# Proteins in the apical fluid of untreated human 3D bronchial airway models after 4 hours

Primary human bronchial epithelial cells were grown with donor-matched bronchial fibroblasts on a decellularized collagen scaffold. After three weeks at an air-liquid interface they form a pseudostratified, mucus-producing, ciliated epithelium. This sample is the fluid recovered from the apical (airway-facing) surface four hours after the surface received dust-free medium. It serves as the control for exposure to lunar regolith simulant or terrestrial reference dust.

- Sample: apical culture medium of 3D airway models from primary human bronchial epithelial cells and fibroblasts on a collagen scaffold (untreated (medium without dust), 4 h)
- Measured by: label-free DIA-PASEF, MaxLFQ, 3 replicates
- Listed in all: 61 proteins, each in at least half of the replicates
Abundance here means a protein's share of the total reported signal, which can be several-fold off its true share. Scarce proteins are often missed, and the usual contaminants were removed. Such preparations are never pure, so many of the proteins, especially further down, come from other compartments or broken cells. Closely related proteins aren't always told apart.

1. AHNAK – Neuroblast differentiation-associated protein AHNAK  270000 ppm, annotated in: nucleus
2. KRT19 – Keratin, type I cytoskeletal 19  81000 ppm
3. ACTB – Actin, cytoplasmic 1  72000 ppm, annotated in: cytoplasm and cytoskeleton
4. HSPB1 – Heat shock protein beta-1  46000 ppm, annotated in: cytoplasm and nucleus
5. TUBA1B – Tubulin alpha-1B chain  30000 ppm, annotated in: cytoplasm and cytoskeleton
6. PKM – Pyruvate kinase PKM  29000 ppm, annotated in: cytoplasm and nucleus
7. ANXA2 – Annexin A2  28000 ppm, annotated in: secreted and extracellular space
8. H2BC12 – Histone H2B type 1-K  25000 ppm, annotated in: nucleus and chromosome
9. S100A9 – Protein S100-A9  24000 ppm, annotated in: secreted and cytoplasm
10. TUBB – Tubulin beta chain  17000 ppm, annotated in: cytoplasm and cytoskeleton
11. BPIFB1 – BPI fold-containing family B member 1  16000 ppm, annotated in: secreted
12. LDHA – L-lactate dehydrogenase A chain  16000 ppm, annotated in: cytoplasm
13. MUC4 – Mucin-4  16000 ppm, annotated in: cell membrane and secreted
14. TUBB4B – Tubulin beta-4B chain  15000 ppm, annotated in: cytoplasm and cytoskeleton
15. ATP5F1B – ATP synthase F(1) complex subunit beta, mitochondrial  14000 ppm, annotated in: mitochondrion
16. MUC1 – Mucin-1  11000 ppm, annotated in: apical cell membrane and secreted
17. UBB – Polyubiquitin-B  11000 ppm, annotated in: cytoplasm and nucleus
18. SLPI – Antileukoproteinase  11000 ppm, annotated in: secreted
19. ANXA1 – Annexin A1  11000 ppm, annotated in: nucleus and cytoplasm
20. HSPD1 – 60 kDa heat shock protein, mitochondrial  9900 ppm, annotated in: mitochondrion
21. PIGR – Polymeric immunoglobulin receptor  9600 ppm, annotated in: cell membrane and secreted
22. AZGP1 – Zinc-alpha-2-glycoprotein  9500 ppm, annotated in: secreted
23. H3C15 – Histone H3.2  9200 ppm, annotated in: nucleus and chromosome
24. H4C1 – Histone H4  9200 ppm, annotated in: nucleus and chromosome
25. MUC5B – Mucin-5B  7800 ppm, annotated in: secreted
26. FN1 – Fibronectin  7200 ppm, annotated in: secreted and extracellular space
27. H2AC20 – Histone H2A type 2-C  7000 ppm, annotated in: nucleus and chromosome
28. EZR – Ezrin  7000 ppm, annotated in: apical cell membrane and cell projection
29. EEF1A1 – Elongation factor 1-alpha 1  6800 ppm, annotated in: cytoplasm and nucleus
30. SFN – 14-3-3 protein sigma  6700 ppm, annotated in: cytoplasm and nucleus
31. S100A6 – Protein S100-A6  6600 ppm, annotated in: nucleus and cytoplasm
32. FBLN1 – Fibulin-1  6000 ppm, annotated in: secreted and extracellular space
33. NDRG1 – Protein NDRG1  5400 ppm, annotated in: cytoplasm and cytosol
34. HSP90AA1 – Heat shock protein HSP 90-alpha  5200 ppm, annotated in: nucleus and cytoplasm
35. ENO1 – Alpha-enolase  4900 ppm, annotated in: cytoplasm and cell membrane
36. CKB – Creatine kinase B-type  4700 ppm, annotated in: cytoplasm and cytosol
37. HSPA8 – Heat shock cognate 71 kDa protein  4700 ppm, annotated in: cytoplasm and melanosome
38. CAPS – Calcyphosin  4400 ppm, annotated in: cytoplasm
39. H1-4 – Histone H1.4  4400 ppm, annotated in: nucleus and chromosome
40. C3 – Complement C3  4100 ppm, annotated in: secreted and cell surface
41. MUC16 – Mucin-16  3700 ppm, annotated in: cell membrane and secreted
42. YWHAZ – 14-3-3 protein zeta/delta  3500 ppm, annotated in: cytoplasm and melanosome
43. CLIC1 – Chloride intracellular channel protein 1  3400 ppm, annotated in: nucleus and cytoplasm
44. STOM – Stomatin  2900 ppm, annotated in: cell membrane and cytoplasm
45. CIB1 – Calcium and integrin-binding protein 1  2800 ppm, annotated in: membrane and cell membrane
46. PTGES3 – Prostaglandin E synthase 3  2700 ppm, annotated in: cytoplasm
47. KRT7 – Keratin, type II cytoskeletal 7  2700 ppm, annotated in: cytoplasm
48. ATP5F1A – ATP synthase F(1) complex subunit alpha, mitochondrial  2600 ppm, annotated in: mitochondrion and cell membrane
49. CD44 – CD44 antigen  2500 ppm, annotated in: cell membrane and cell projection
50. MVP – Major vault protein  2400 ppm, annotated in: cytoplasm and nucleus
51. MYH9 – Myosin-9  2400 ppm, annotated in: cytoplasm and cytoskeleton
52. FBN1 – Fibrillin-1  2300 ppm, annotated in: secreted and extracellular space
53. LGALS3BP – Galectin-3-binding protein  2000 ppm, annotated in: secreted and extracellular space
54. LUM – Lumican  1600 ppm, annotated in: secreted and extracellular space
55. COL1A1 – Collagen alpha-1(I) chain  1400 ppm, annotated in: secreted and extracellular space
56. LMNA – Prelamin-A/C  1200 ppm, annotated in: nucleus and nucleoplasm
57. EPS8L2 – Epidermal growth factor receptor kinase substrate 8-like protein 2  1100 ppm, annotated in: cytoplasm and cell projection
58. EFEMP1 – EGF-containing fibulin-like extracellular matrix protein 1  1000 ppm, annotated in: secreted and extracellular space
59. WFDC2 – WAP four-disulfide core domain protein 2  760 ppm, annotated in: secreted
60. VCAN – Versican core protein  710 ppm, annotated in: secreted and extracellular space
61. C1S – Complement C1s subcomponent  450 ppm, annotated in: secreted and cell surface

Airway surface secretions are prominent: mucins MUC4, MUC1, MUC5B and MUC16, BPIFB1, the antiprotease SLPI and the polymeric immunoglobulin receptor PIGR. Keratin 19, actin, tubulins, glycolytic enzymes and histones are also abundant, which points to material from shed or damaged cells alongside true secretions. The culture medium contains fetal calf serum, so some serum-type proteins may not come from the human cells.